## Ibtk (Inhibitor of Bruton tyrosine kinase), Mus musculus [Q6ZPR6]

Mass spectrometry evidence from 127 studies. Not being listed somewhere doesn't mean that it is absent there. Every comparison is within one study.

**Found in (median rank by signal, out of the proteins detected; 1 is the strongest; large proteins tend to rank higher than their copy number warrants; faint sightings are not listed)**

* Hepa 1-6 cells  rank 270 of 7800 (1 study)
* preCFU-E bone marrow progenitors  rank 660 of 4400 (1 study)
* reticulocytes  rank 530 of 2500 (1 study)
* preMegE bone marrow progenitors  rank 1300 of 4200 (1 study)
* lymph node T cells  rank 2200 of 7000 (1 study)
* gonadal white adipocytes  rank 2300 of 7600 (1 study)
* colon epithelial cells  rank 2500 of 7700 (1 study)
* spinal cord macrophages  rank 2900 of 8400 (1 study)
* stomach  rank 2900 of 8000 (2 studies, 2200 to 3500)
* embryo head  rank 2800 of 7400 (1 study)
* NIH-3T3 cells  rank 2600 of 5700 (1 study)
* Th17 cells  rank 2800 of 6000 (1 study)
* B cells  rank 3000 of 7000 (2 studies, 1800 to 4200)
* activated CD4+ T cells  rank 2500 of 4600 (2 studies, 2200 to 2800)
* kidney  rank 3300 of 7900 (5 studies, 3000 to 5600)
* pancreas  rank 3100 of 7000 (3 studies, 1800 to 3700)
* N9 microglia  rank 3100 of 6300 (1 study)
* spermatocytes  rank 3300 of 7000 (1 study)
* liver  rank 3200 of 6400 (24 studies, middle half 2700 to 4400)
* naive CD4+ T cells  rank 2500 of 3800 (1 study)
* neuroblastoma tumor  rank 3600 of 8200 (2 studies, 3600 to 3700)
* B16-F10 cells  rank 3500 of 7400 (1 study)
* bone marrow inflammatory monocytes  rank 3400 of 6700 (1 study)
* T cells  rank 3600 of 7400 (1 study)
* testis  rank 4200 of 9600 (2 studies, 2900 to 5600)
* heart  rank 3000 of 4600 (2 studies, 1300 to 4600)
* primary neurons  rank 4200 of 9200 (1 study)
* CGR8 cells  rank 3400 of 6000 (1 study)
* spermatogonia  rank 3800 of 7300 (1 study)
* AML12 cells  rank 3300 of 5600 (2 studies, 2300 to 4400)
* Paneth cells (Mus musculus with Salmonella enterica)  rank 3000 of 4600 (1 study)
* RAW264.7 cells  rank 3200 of 4900 (1 study)
* embryonic stem cells  rank 3400 of 5700 (11 studies, middle half 3100 to 4100)
* Paneth cells  rank 3100 of 4600 (1 study)
* IMG microglial cells  rank 4000 of 7700 (2 studies, 3800 to 4200)
* neocortex  rank 3300 of 5100 (1 study)
* blood progenitor cells  rank 4200 of 8300 (1 study)
* BV-2 cells  rank 3900 of 7100 (2 studies, 2200 to 5600)
* activated B cells  rank 4100 of 7800 (2 studies, 3400 to 4800)
* embryonic fibroblasts  rank 4300 of 8400 (2 studies, 3500 to 5000)
* Th2 cells  rank 4000 of 7200 (2 studies, 3600 to 4400)
* CD8+ T cells  rank 3900 of 6800 (5 studies, 2600 to 4400)
* Neuro-2a cells  rank 4100 of 7200 (2 studies, 4000 to 4200)
* immortalized bone marrow-derived macrophages  rank 3400 of 4900 (1 study)
* MIN6 cells  rank 4400 of 8300 (1 study)
* NSC-34 cells  rank 3900 of 6300 (1 study)
* spinal cord stem cell cultures  rank 3400 of 4900 (1 study)
* spleen  rank 4000 of 6600 (3 studies, 3300 to 4300)
* fibroblasts  rank 4400 of 7900 (1 study)
* colon epithelium (Mus musculus with Citrobacter rodentium)  rank 4000 of 6300 (1 study)
* round spermatids  rank 4200 of 7000 (1 study)
* cortical astrocytes  rank 4300 of 6500 (1 study)
* ML-1 cells  rank 4500 of 7000 (1 study)
* MH22a cells  rank 4300 of 6300 (1 study)
* CD4+ T cells  rank 4700 of 7400 (3 studies, 2400 to 5000)
* brain  rank 5700 of 11000 (1 study)
* hepatoma cells  rank 5100 of 8600 (1 study)
* striatum  rank 5200 of 8800 (1 study)
* bone marrow-derived macrophages  rank 4900 of 7800 (1 study)
* pluripotent stem cells  rank 4800 of 7000 (1 study)
* anterior presomitic mesoderm  rank 5000 of 7500 (1 study)
* somites  rank 5100 of 7500 (1 study)
* subcutaneous adipose tissue  rank 5500 of 8700 (1 study)
* posterior presomitic mesoderm  rank 5100 of 7400 (1 study)
* large intestine  rank 5000 of 7300 (1 study)
* visceral adipose tissue  rank 5800 of 8700 (1 study)
* kidney glomerulus  rank 5900 of 8800 (1 study)

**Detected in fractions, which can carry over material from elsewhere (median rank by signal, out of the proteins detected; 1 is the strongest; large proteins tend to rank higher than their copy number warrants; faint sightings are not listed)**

* gonadal white adipocytes, culture medium  rank 1400 of 6900 (1 study)

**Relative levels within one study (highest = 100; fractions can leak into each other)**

* fractions of neural stem cells: cytosol 100, whole 54, nucleus 41

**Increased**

* MYCi361 vs untreated, both activated — primary B cells from mouse lymph nodes — 1.8x (n=3)
* TLR9 ligand added vs none, in wild-type B cells stimulated with anti-IgM and anti-CD40 — splenic CD23+ B cells from mice, purified and stimulated in vitro — 1.3x (n=4)
* TLR9 ligand added vs none, in Rock1 knockout B cells stimulated with anti-IgM and anti-CD40 — splenic CD23+ B cells from mice, purified and stimulated in vitro — 1.3x (n=4)
* anti-CD40 + IL-4 (40 h) vs naive — B cells purified from lymph nodes of adult C57BL/6 mice — 1.5x (n=3)
* anti-IgM + anti-CD40 (40 h) vs naive — B cells purified from lymph nodes of adult C57BL/6 mice — 1.6x (n=3)
* anti-IgM + anti-CD40 + IL-4 (40 h) vs naive — B cells purified from lymph nodes of adult C57BL/6 mice — 1.7x (n=3)
* wild-type C. rodentium-attached cells (6 dpi) vs uninfected — EpCAM+ colonic epithelial cells sorted from distal colon of C57BL/6 mice — 1.5x (n=3)
* day 3 vs day 0 of reprogramming, wild-type — mouse embryonic fibroblasts and early iPSC colonies during reprogramming with Yamanaka factors — 2.4x (n=3)
* day 3 vs day 0 of reprogramming, CYLD-deficient — mouse embryonic fibroblasts and early iPSC colonies during reprogramming with Yamanaka factors — 3x (n=3)
* 48 h of epiblast-like cell induction vs untreated — mouse embryonic stem cells (E14TG2a) differentiated towards epiblast-like cells — 2.3x (n=4)
* epiblast-like cells (48 h differentiation) vs naive embryonic stem cells, both wild type — epiblast-like cells differentiated for 48 h from mouse J1 embryonic stem cells vs naive mouse J1 embryonic stem cells cultured in 2i/LIF — 2.2x (n=3)
* Ctu1 knockout vs control, both with 50 nM rapamycin — mouse EPP2 pancreatic cancer cells with doxycycline-induced Cas9 — 1.9x (n=5)
* Elp3 knockout vs control, both with 50 nM rapamycin — mouse EPP2 pancreatic cancer cells with doxycycline-induced Cas9 — 1.9x (n=5)
* LPS (24 h) vs untreated, in Kdm5b knockout cells — immortalized adult-derived mouse microglial (IMG) cells — 1.5x (n=3)
* NPLC0393 vs no NPLC0393, both with CCl4 — liver of male C57BL/6 mice — 1.3x (n=3)
* hepatocyte Tsc1 knockout with RagA GTP vs wild type — livers of adult female mice after 24 h fasting — 1.6x (n=4)
* C26 tumour-bearing cachexia vs PBS control, both vehicle-treated — liver of adult male CD2F1 mice — 1.7x (n=4)
* Erk1 R84H vs wild-type Erk1, day 3 — NIH3T3 mouse fibroblast stable clones expressing human Erk1 — 1.9x (n=3)
* day 3 vs day 1 after plating, Erk1 R84H — NIH3T3 mouse fibroblast stable clones expressing human Erk1 — 3.3x (n=3)
* postnatal day 5 vs day 2 — oocytes isolated from mouse ovaries — 2.7x (n=6)
* postnatal day 10 vs day 5 — oocytes isolated from mouse ovaries — 1.5x (n=6)
* 14-week-old vs 4-week-old females — sciatic nerve of C57BL/6J mice — 2x (n=3)

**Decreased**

* 4 weeks vs 1 week of age — brain of C57BL/6J mice — 1.8x (n=9)
* CYLD-deficient vs wild-type, day 3 of reprogramming — mouse embryonic fibroblasts and early iPSC colonies during reprogramming with Yamanaka factors — 1.7x (n=3)
* CYLD-deficient vs wild-type, day 4 of reprogramming — mouse embryonic fibroblasts and early iPSC colonies during reprogramming with Yamanaka factors — 2.1x (n=3)
* serum/LIF steady state vs 2iL ground state — mouse E14Tg2a embryonic stem cells — 2.6x (n=3)
* 2iL to serum/LIF for 7 days vs 2iL — mouse E14Tg2a embryonic stem cells — 2.4x (n=3)
* differentiated enterocyte-like state (Wnt inhibition with IWP-2) vs crypt-like state (Wnt stimulation with CHIR99021) — mini-gut organoids grown from mouse Lgr5+ intestinal stem cells in Matrigel — 1.5x (n=3)
* differentiated (Wnt inhibition, IWP-2) vs crypt-like (Wnt stimulation, CHIR99021) — mini-gut organoids grown in Matrigel from mouse Lgr5+ intestinal stem cells — 1.6x (n=3)
* 4 weeks vs 1 week of age — kidney of C57BL/6J mice — 2.2x (n=10)
* hepatocyte-specific Atg7 knockout vs control — cytoplasmic fraction of livers from 3-month-old C57BL/6 mice — 1.9x
* IgE and IL-33 vs untreated — cultured primary mouse mast cells — 1.6x (n=4)
* low arginine vs normal arginine medium, both with DMSO — mouse MBEC4 brain microvascular endothelial cells — 1.9x (n=3)
* low arginine vs normal arginine medium, both with GCN2iB — mouse MBEC4 brain microvascular endothelial cells — 1.7x (n=3)
* GCN2iB vs DMSO, in normal arginine medium — mouse MBEC4 brain microvascular endothelial cells — 1.5x (n=3)
* early diplotene vs late pachytene spermatocytes — sorted male germ cells from mouse testis — 1.9x (n=3)

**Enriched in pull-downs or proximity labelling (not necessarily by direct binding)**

* FLAG-Eif4a2 isoform 1 pull-down vs empty FLAG vector — anti-FLAG pull-downs from Eif4a2-knockout mouse embryonic stem cells — quantified only in Eif4a2 iso1 (n=3)
* wild-type SFPQ pull-down vs empty vector — co-immunoprecipitations from mouse N2A cells expressing HA-tagged human SFPQ variants or empty vector — 2.4x (n=4)
* altSFPQ pull-down vs empty vector — co-immunoprecipitations from mouse N2A cells expressing HA-tagged human SFPQ variants or empty vector — 2.7x (n=4)
* NLS-truncated SFPQ pull-down vs empty vector — co-immunoprecipitations from mouse N2A cells expressing HA-tagged human SFPQ variants or empty vector — 2.4x (n=4)

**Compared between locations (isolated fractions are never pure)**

* liver vs brain — Mus musculus — 1.5x higher (n=2)
* nucleus vs cytosol — mouse neural stem cells — 2.5x lower (n=4)

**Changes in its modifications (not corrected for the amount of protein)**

* S1005 phosphorylation (Q6ZPR6): MEK inhibitor vs DMSO — mouse Ba/F3 pro-B cells expressing JAK2 V617F — 1.8x higher (n=4)
* S1005 phosphorylation (Q6ZPR6): 24 h of epiblast-like cell induction vs untreated — mouse embryonic stem cells (E14TG2a) differentiated towards epiblast-like cells — 4.6x higher (n=4)
* S1005 phosphorylation (Q6ZPR6): 72 h of epiblast-like cell induction vs untreated — mouse embryonic stem cells (E14TG2a) differentiated towards epiblast-like cells — 2.1x higher (n=4)
* S1019 phosphorylation (Q6ZPR6): MEK inhibitor vs DMSO — mouse Ba/F3 pro-B cells expressing JAK2 V617F — 3.3x higher (n=4)
* S1019 phosphorylation (Q6ZPR6): 30 min of epiblast-like cell induction vs untreated — mouse embryonic stem cells (E14TG2a) differentiated towards epiblast-like cells — 8.3x lower (n=4)
* S1019 phosphorylation (Q6ZPR6): 1 h of epiblast-like cell induction vs untreated — mouse embryonic stem cells (E14TG2a) differentiated towards epiblast-like cells — 11x lower (n=4)
* S1019 phosphorylation (UID105423): 1 Gy X-rays vs unirradiated, 4 h after irradiation — mouse IB10 embryonic stem cells — 1.5x lower (n=6)
* S1022 phosphorylation (Q6ZPR6): MEK inhibitor vs DMSO — mouse Ba/F3 pro-B cells expressing JAK2 V617F — 3.3x higher (n=4)
* S1022 phosphorylation (Q6ZPR6): 30 min of epiblast-like cell induction vs untreated — mouse embryonic stem cells (E14TG2a) differentiated towards epiblast-like cells — 8.3x lower (n=4)
* S1022 phosphorylation (Q6ZPR6): 1 h of epiblast-like cell induction vs untreated — mouse embryonic stem cells (E14TG2a) differentiated towards epiblast-like cells — 11x lower (n=4)
* S1046 phosphorylation (Q6ZPR6): HBSS starvation (1 h) vs fed DMEM, in ULK1-re-expressing cells — ULK1/ULK2 double knockout mouse embryonic fibroblasts — 1.6x higher (n=5)
* S1046 phosphorylation (Q6ZPR6): long-acting glucagon analogue vs vehicle, chow diet — liver of mice — 1.8x lower (n=4)
* S1046 phosphorylation (Q6ZPR6): 32 °C vs 37 °C, both in 350 mOsm/l medium — quiescent primary lung fibroblasts from mice, grown to confluence in culture — 1.5x higher (n=2)
* S1084 phosphorylation (Q6ZPR6): long-acting glucagon analogue vs vehicle, chow diet — liver of mice — 2.2x lower (n=4)
* S1084 phosphorylation (Q6ZPR6): day 3 vs day 1 after plating, Erk1 R84H — mouse NIH3T3 cell clones stably expressing human Erk1 — 1.8x higher (n=3)
* T1017 phosphorylation (UID135417): 1 Gy X-rays vs unirradiated, 4 h after irradiation — mouse IB10 embryonic stem cells — 1.5x lower (n=6)